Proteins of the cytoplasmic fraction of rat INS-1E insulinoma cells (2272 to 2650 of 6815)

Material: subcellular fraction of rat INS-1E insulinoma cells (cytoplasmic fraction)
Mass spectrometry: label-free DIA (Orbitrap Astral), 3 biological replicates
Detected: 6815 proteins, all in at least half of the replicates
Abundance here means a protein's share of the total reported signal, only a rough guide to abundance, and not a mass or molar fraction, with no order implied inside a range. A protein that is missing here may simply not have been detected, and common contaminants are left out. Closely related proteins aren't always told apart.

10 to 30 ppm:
Aagab, Alpha- and gamma-adaptin-binding protein p34
Aamp, Angio-associated, migratory cell protein
Acbd6, Acyl-CoA-binding domain-containing protein 6
Acsl4, Long-chain-fatty-acid--CoA ligase 4
Acy1, N-acyl-aliphatic-L-amino acid amidohydrolase
Ada, Adenosine deaminase
Agfg2, ArfGAP with FG repeats 2
Ak2, Adenylate kinase 2, mitochondrial
Ak6, Adenylate kinase isoenzyme 6
Alyref, Aly/REF export factor
Amdhd2, N-acetylglucosamine-6-phosphate deacetylase
Anapc4, Anaphase-promoting complex subunit 4
Anapc7, Anaphase promoting complex subunit 7
Ankrd17, Ankyrin repeat domain-containing protein 17
Ap3m2, AP-3 complex subunit mu-2
Apba1, Amyloid-beta A4 precursor protein-binding family A member 1
Arfgap2, ADP-ribosylation factor GTPase-activating protein 2
Arhgef5, Rho guanine nucleotide exchange factor 5
Arl2bp, ADP-ribosylation factor-like protein 2-binding protein
Armcx3, Armadillo repeat-containing X-linked protein 3
Asb6, Ankyrin repeat and SOCS box-containing 6
Asnsd1, Asparagine synthetase domain-containing protein 1
Atxn1l, Ataxin 1 like
Bag2, BAG family molecular chaperone regulator 2
Bcl7a, B-cell CLL/lymphoma 7 protein family member A
Bub1b, BUB1 mitotic checkpoint serine/threonine kinase B
Bud31, Protein BUD31 homolog
C1h15orf40, Similar to human chromosome 15 open reading frame 40, pseudogene 2
C3h9orf78, Similar to human chromosome 9 open reading frame 78
Camsap2, Calmodulin-regulated spectrin-associated protein 2
Card9, Caspase recruitment domain-containing protein 9
Cask, Calcium/calmodulin dependent serine protein kinase
Cbx5, Cbx5 protein
Ccdc120, Coiled-coil domain containing 120
Ccdc92, Coiled-coil domain containing 92
Ccm2, CCM2 scaffold protein
Cd81, Tetraspanin
Cep78, Centrosomal protein of 78 kDa
Cfap300, Cilia- and flagella-associated protein 300
Cfap36, Cilia- and flagella-associated protein 36
Chac2, Putative glutathione-specific gamma-glutamylcyclotransferase 2
Cnot9, CCR4-NOT transcription complex subunit 9
Cobll1, Cordon-bleu WH2 repeat protein-like 1
Cog5, Conserved oligomeric Golgi complex subunit 5
Cog8, Conserved oligomeric Golgi complex subunit 8
Commd3, COMM domain-containing protein 3
Copb2, Coatomer subunit beta'
Copg2, Coatomer subunit gamma
Cops8, COP9 signalosome complex subunit 8
Coro1a, Coronin-1A
Coro2b, Coronin
Cpped1, Serine/threonine-protein phosphatase CPPED1
Cry2, Cryptochrome-2
Csnk2b, Casein kinase II subunit beta
Ctbp2, C-terminal-binding protein 2
Ctc1, CST complex subunit CTC1
Cutc, Copper homeostasis protein cutC homolog
Dazap1, DAZ-associated protein 1
Dbndd2, Dysbindin domain-containing protein 2
Dcun1d2, DCN1-like protein
Ddhd1, DDHD domain containing 1
Ddi2, DNA damage inducible 1 homolog 2
Dennd5b, DENN domain containing 5B
Dennd6a, DENN domain containing 6A
Dhx32, Putative pre-mRNA-splicing factor ATP-dependent RNA helicase DHX32
Diaph2, Diaphanous-related formin 2
Dip2b, Disco-interacting protein 2 homolog B
Dlg1, Disks large homolog 1
Dmtn, Dematin actin binding protein
Dnaaf9, Dynein axonemal assembly factor 9
Dnajb2, DnaJ heat shock protein family (Hsp40) member B2
Dnajc17, DnaJ homolog subfamily C member 17
Dnajc2, DnaJ homolog subfamily C member 2
Dnajc21, DnaJ heat shock protein family (Hsp40) member C21
Dnal1, Dynein, axonemal, light chain 1
Dnal4, Dynein light chain
Dnmt1, DNA (cytosine-5)-methyltransferase
Dock4, Dedicator of cytokinesis protein 4
Dock7, Dedicator of cytokinesis 7
Dpcd, Protein DPCD
Dusp23, Dual specificity protein phosphatase 23
Edc3, Enhancer of mRNA-decapping protein 3
Edf1, Endothelial differentiation-related factor 1
Eed, Polycomb protein EED
Elp4, Elongator complex protein 4
Elp5, Elongator complex protein 5
Eml6, EMAP like 6
Engase, mannosyl-glycoprotein endo-beta-N-acetylglucosaminidase
Epn2, Epsin 2
Erc1, ELKS/RAB6-interacting/CAST family member 1
Ercc6l, DNA excision repair protein ERCC-6-like
Etnk1, ethanolamine kinase
Evi5l, Ecotropic viral integration site 5-like
Evl, Ena/VASP-like protein
Exoc6b, Exocyst complex component
Fam83h, Family with sequence similarity 83, member H
Fam89a, Protein FAM89A
Fam91a1, Fam91a1 protein
Fbxo22, F-box protein 22
Fbxo41, F-box protein 41
Fcho2, F-BAR domain only protein 2
Fchsd1, F-BAR and double SH3 domains protein 1
Fgd1, FYVE, RhoGEF and PH domain-containing protein 1
Flad1, Bifunctional FAD diphosphatase/FAD synthase
Fnbp1l, Formin-binding protein 1-like
Fntb, Protein farnesyltransferase subunit beta
Focad, Focadhesin
Foxk1, Forkhead box protein K1
Foxo3, Forkhead box O3
Ftsj1, Putative tRNA (cytidine(32)/guanosine(34)-2'-O)-methyltransferase
G3bp2, G3BP stress granule assembly factor 2
Gaa, Lysosomal alpha-glucosidase
Galt, Galactose-1-phosphate uridylyltransferase
Gclc, Glutamate--cysteine ligase catalytic subunit
Gins1, DNA replication complex GINS protein PSF1
Glmn, Glomulin, FKBP associated protein
Gorab, RAB6-interacting golgin
Grip1, Glutamate receptor interacting protein 1
Gtf2f2, General transcription factor IIF subunit 2
Hdgfl3, HDGF like 3
Heatr3, HEAT repeat-containing protein 3
Heatr5a, HEAT repeat containing 5A
Heatr6, HEAT repeat-containing protein 6
Hectd4, HECT domain E3 ubiquitin protein ligase 4
Hikeshi, Protein Hikeshi
Hip1, Huntingtin interacting protein 1
Hlcs, Holocarboxylase synthetase
Hook3, Hook microtubule-tethering protein 3
Hspa1a/Hspa1b, Heat shock 70 kDa protein 1A
Hspbap1, HSPB1-associated protein 1
Hspd1, 60 kDa heat shock protein, mitochondrial
Htatsf1, 17S U2 SnRNP complex component HTATSF1
Hyou1, Hypoxia up-regulated protein 1
Ibtk, Inhibitor of Bruton tyrosine kinase
Ift74, Intraflagellar transport 74
Ikbkg, NF-kappa-B essential modulator
Ilkap, Integrin-linked kinase-associated serine/threonine phosphatase 2C
Impa2, Inositol monophosphatase 2
Inpp5j, Phosphatidylinositol 4,5-bisphosphate 5-phosphatase A
Irak1, Interleukin-1 receptor-associated kinase 1
Irf2bp1, Interferon regulatory factor 2 binding protein 1
Katnal1, Katanin p60 ATPase-containing subunit A-like 1
Katnb1, Katanin p80 WD40 repeat-containing subunit B1
Kbtbd2, Kelch repeat and BTB domain containing 2
Kiaa0930, KIAA0930 homolog
Kif15, Kinesin-like protein KIF15
Kit, Mast/stem cell growth factor receptor
Klhl22, Kelch-like protein 22
Klhl25, Kelch-like protein 25
Klhl9, Kelch-like family member 9
Knstrn, Small kinetochore-associated protein
Kptn, KICSTOR complex protein kaptin
Larp4b, La ribonucleoprotein 4B
Leng9, Leukocyte receptor cluster member 9
Limd2, LIM domain containing 2
Lin7a, Protein lin-7 homolog A
Lpin3, phosphatidate phosphatase
Lpp, Lipoma-preferred partner homolog
Lrch1, Leucine rich repeats and calponin homology domain containing 1
Lrrc42, Leucine-rich repeat-containing protein 42
Lrrfip2, Leucine-rich repeat flightless-interacting protein 2
Lsm14a, LSM14A mRNA processing body assembly factor
Lsm7, U6 snRNA-associated Sm-like protein LSm7
Lysmd2, LysM and putative peptidoglycan-binding domain-containing protein 2
Lyst, Lysosomal trafficking regulator
M6pr, Cation-dependent mannose-6-phosphate receptor
Magi3, Membrane-associated guanylate kinase, WW and PDZ domain-containing protein 3
Maml3, Mastermind-like transcriptional coactivator 3
Map2k6, mitogen-activated protein kinase kinase
Map3k20, Mitogen-activated protein kinase kinase kinase 20
Map3k5, mitogen-activated protein kinase kinase kinase
Map7d1, MAP7 domain-containing protein 1
Mapda, Adenosine deaminase-like
Mapk7, Mitogen-activated protein kinase
Mical3, F-actin monooxygenase
Mien1, Migration and invasion enhancer 1
Mknk1, MAP kinase-interacting serine/threonine-protein kinase 1
Mocs2, Molybdopterin synthase catalytic subunit
Mprip, Myosin phosphatase Rho-interacting protein
Mrtfa, Myocardin related transcription factor A
Mrtfb, Myocardin related transcription factor B
Mthfs, 5-formyltetrahydrofolate cyclo-ligase
Mtrex, Mtr4 exosome RNA helicase
Mycbp, Myc binding protein
Myo1c, Unconventional myosin-Ic
Mzt2b, Mitotic spindle organizing protein 2B
Napb, NSF attachment protein beta
Ncbp2, Nuclear cap-binding protein subunit 2
Ncor1, Nuclear receptor co-repressor 1
Ndrg4, Protein NDRG4
Nemp1, Signal transducer and activator of transcription
Nfatc1, Nuclear factor of activated T-cells 1
Nfkb1, Nuclear factor NF-kappa-B p105 subunit
Nfrkb, Nuclear factor related to kappa-B-binding protein
Nif3l1, NIF3-like protein 1
Nln, Neurolysin, mitochondrial
Nob1, RNA-binding protein NOB1
Nr2c2ap, Nuclear receptor 2C2-associated protein
Nucb2, Nucleobindin-2
Nudt9, ADP-ribose pyrophosphatase, mitochondrial
Nufip2, Nuclear FMR1 interacting protein 2
Nup214, Nucleoporin 214
Nup85, Nuclear pore complex protein Nup85
Osbpl2, Oxysterol-binding protein
Osbpl9, Oxysterol-binding protein
Pabir1, P2R1A-PPP2R2A-interacting phosphatase regulator 1
Pak3, Serine/threonine-protein kinase PAK 3
Pank4, 4'-phosphopantetheine phosphatase
Pbk, PDZ binding kinase
Pcmtd2, Protein-L-isoaspartate (D-aspartate) O-methyltransferase domain containing 2
Pdcd2l, Programmed cell death 2-like
Pde10a, cAMP and cAMP-inhibited cGMP 3',5'-cyclic phosphodiesterase 10A
Pde6d, Retinal rod rhodopsin-sensitive cGMP 3',5'-cyclic phosphodiesterase subunit delta
Pdia4, Protein disulfide-isomerase A4
Phldb2, Pleckstrin homology-like domain, family B, member 2
Phldb3, Pleckstrin homology-like domain, family B, member 3
Pik3r1, Phosphatidylinositol 3-kinase regulatory subunit alpha
Pip5k1c, Phosphatidylinositol-4-phosphate 5-kinase type 1 gamma
Pithd1, PITH domain-containing protein 1
Pitpnm2, Phosphatidylinositol transfer protein, membrane-associated 2
Pkn1, Serine/threonine-protein kinase N1
Pkn2, Serine/threonine-protein kinase N2
Plekhg5, Pleckstrin homology domain-containing family G member 5
Pm20d2, Xaa-Arg dipeptidase
Pold2, DNA polymerase delta subunit 2
Pole3, DNA polymerase epsilon subunit 3
Polr1d, DNA-directed RNA polymerases I and III subunit RPAC2
Polr2c, DNA-directed RNA polymerase II subunit RPB3
Polr2k, RNA polymerase II, I and III subunit K
Pot1, Protection of telomeres protein 1
Ppip5k1, Inositol hexakisphosphate and diphosphoinositol-pentakisphosphate kinase
Ppp1r37, Protein phosphatase 1 regulatory subunit 37
Ppp2r3a, Protein phosphatase 2, regulatory subunit B'', alpha
Ppp3cc, Serine/threonine-protein phosphatase
Ppp4r1, Serine/threonine-protein phosphatase 4 regulatory subunit 1
Ppp4r3a, SMEK homolog 1
Pqbp1, Polyglutamine-binding protein 1
Psap, Prosaposin
Psmb8, Proteasome subunit beta type-8
Psmd10, 26S proteasome non-ATPase regulatory subunit 10
Ptov1, Prostate tumor-overexpressed gene 1 protein homolog
Pwp1, PWP1 homolog, endonuclein
Pxn, Paxillin
Pym1, PYM homolog 1, exon junction complex associated factor
Qrich1, Glutamine-rich 1
Rab22a, RAB22A, member RAS oncogene family
Rab28, Ras-related protein Rab-28
Rab3gap2, RAB3 GTPase activating non-catalytic protein subunit 2
Rab4a, Ras-related protein Rab-4A
Rabac1, Prenylated Rab acceptor protein 1
Rabggta, Geranylgeranyl transferase type-2 subunit alpha
Rad51b, RAD51 paralog B
Rae1, mRNA export factor
Ralgapa1, Ral GTPase activating protein catalytic subunit alpha 1
Rap1b, Ras-related protein Rap-1b
Rapgef6, Rap guanine nucleotide exchange factor 6
Raph1, Ras association (RalGDS/AF-6) and pleckstrin homology domains 1
Rasa3, Ras GTPase-activating protein 3
Rbpms, RNA-binding protein with multiple splicing
Rchy1, RING finger and CHY zinc finger domain-containing protein 1
Reps1, RALBP1 associated Eps domain containing 1
Rfc5, Replication factor C subunit 5
Rhpn2, Rhophilin-2
Ric8b, Synembryn
Ring1, E3 ubiquitin-protein ligase RING1
Riok1, Serine/threonine-protein kinase RIO1
Riok3, Serine/threonine-protein kinase RIO3
Ripk3, Receptor-interacting serine/threonine-protein kinase 3
Rlc-a, Myosin regulatory light chain RLC-A
Rlig1, RNA ligase 1
Rmc1, Regulator of MON1-CCZ1
Rmnd5a, Required for meiotic nuclear division 5 homolog A
Rnf20, E3 ubiquitin protein ligase
Rpa3l1, Replication protein A 14 kDa subunit
Rpain, RPA-interacting protein
Rpap1, RNA polymerase II-associated protein 1
Rragc, Ras-related GTP-binding protein
Rtf1, RNA polymerase-associated protein RTF1 homolog
Rundc3a, RUN domain-containing protein 3A
Samhd1, Deoxynucleoside triphosphate triphosphohydrolase SAMHD1
Scamp1, Secretory carrier-associated membrane protein 1
Sec24b, SEC24 homolog B, COPII coat complex component
Selenoo, Selenoprotein O
Sergef, Secretion regulating guanine nucleotide exchange factor
Sf3a1, Splicing factor 3A subunit 1
Sf3a3, Splicing factor 3a, subunit 3
Sf3b6, Splicing factor 3B subunit 6
Sh3pxd2a, SH3 and PX domains 2A
Shc1, SHC-transforming protein 1
Slc2a2, Solute carrier family 2, facilitated glucose transporter member 2
Slc4a1ap, Solute carrier family 4 member 1 adaptor protein
Smyd2, N-lysine methyltransferase SMYD2
Smyd3, Histone-lysine N-methyltransferase SMYD3
Snap29, Synaptosomal-associated protein 29
Snap91, Synaptosome associated protein 91
Snrpc, U1 small nuclear ribonucleoprotein C
Snx17, Sorting nexin-17
Spag7, Sperm associated antigen 7
Spast, Spastin
Spc24, Kinetochore protein Spc24
Sptb, Spectrin beta chain
Srpk2, non-specific serine/threonine protein kinase
Srrt, Arsenite-resistance protein 2
Ssh3, Protein phosphatase Slingshot homolog 3
Stat2, Signal transducer and activator of transcription
Stat5b, Signal transducer and activator of transcription
Stc1, Stanniocalcin-1
Stub1, E3 ubiquitin-protein ligase CHIP
Stx5, Syntaxin-5
Sufu, Suppressor of fused homolog
Swap70, Switching B-cell complex subunit SWAP70
Syap1, Synapse-associated protein 1
Syt7, Synaptotagmin-7
Tagln3, Transgelin-3
Taok3, Serine/threonine-protein kinase TAO3
Tax1bp1, Tax1-binding protein 1 homolog
Tbc1d10b, TBC1 domain family, member 10b
Tbc1d22a, TBC1 domain family, member 22a
Tecpr1, Tectonin beta-propeller repeat-containing protein 1
Tep1, Telomerase protein component 1
Tjp1, Tight junction protein ZO-1
Tle1, TLE family member 1, transcriptional corepressor
Tle5, TLE family member 5
Tmod2, Tropomodulin-2
Traf6, TNF receptor-associated factor 6
Trappc1, Trafficking protein particle complex subunit 1
Trappc13, Trafficking protein particle complex subunit 13
Trappc2b, Trafficking protein particle complex subunit 2B
Trappc4, Trafficking protein particle complex subunit
Trappc9, Trafficking protein particle complex subunit 9
Trim2, Tripartite motif-containing protein 2
Trim3, RING-type E3 ubiquitin transferase
Trim72, Tripartite motif-containing protein 72
Trim9, Tripartite motif-containing 9
Trio, Triple functional domain protein
Trip11, Thyroid hormone receptor interactor 11
Trmt61a, tRNA (adenine(58)-N(1))-methyltransferase catalytic subunit TRMT61A
Trpc4ap, Transient receptor potential cation channel, subfamily C, member 4 associated protein
Ttc1, Tetratricopeptide repeat protein 1
Ttc38, Tetratricopeptide repeat protein 38
Ttc39a, Tetratricopeptide repeat domain 39A
Ttc4, Tetratricopeptide repeat domain 4
Ttc9, Tetratricopeptide repeat domain 9
Tubgcp2, Gamma-tubulin complex component
Tut4, RNA uridylyltransferase
Ubac1, Ubiquitin-associated domain-containing protein 1
Ube2e3, E2 ubiquitin-conjugating enzyme
Ube2s, Ubiquitin-conjugating enzyme E2 S
Ubqln4, Ubiquilin-4
Ubr7, Ubiquitin protein ligase E3 component n-recognin 7
Usp13, Ubiquitin carboxyl-terminal hydrolase
Usp29, Ubiquitin carboxyl-terminal hydrolase
Usp8, Ubiquitin carboxyl-terminal hydrolase 8
Uvrag, UV radiation resistance associated
Vamp2, Vesicle-associated membrane protein 2
Vps11, Vacuolar protein sorting-associated protein 11 homolog
Vps13c, Vacuolar protein sorting 13 homolog C
Vps37c, VPS37C subunit of ESCRT-I
Wbp11, WW domain-binding protein 11
Wdcp, WD repeat and coiled-coil-containing protein
Wdr11, WD repeat domain 11
Wdr45, WD repeat domain phosphoinositide-interacting protein 4
Wdr6, tRNA (34-2'-O)-methyltransferase regulator WDR6
Wdr7, WD repeat-containing protein 7
Wnk3, Serine/threonine-protein kinase WNK3
Xab2, Pre-mRNA-splicing factor SYF1
Xpo6, Exportin 6
Xrcc4, DNA repair protein XRCC4
Xrcc5, X-ray repair cross complementing 5
Zc3h15, Zinc finger CCCH domain-containing protein 15
Zer1, Zyg-11 related, cell cycle regulator
Zfand5, Zinc finger AN1-type containing 5
Zfp207, Zinc finger protein 207
Zfp330, Zinc finger protein 330
Zfp706, Zinc finger protein 706
Zfyve16, Zinc finger FYVE domain-containing protein 16
Zgpat, Zinc finger CCCH-type with G patch domain-containing protein
Zmiz1, Zinc finger, MIZ-type containing 1
Zswim8, Zinc finger, SWIM-type containing 8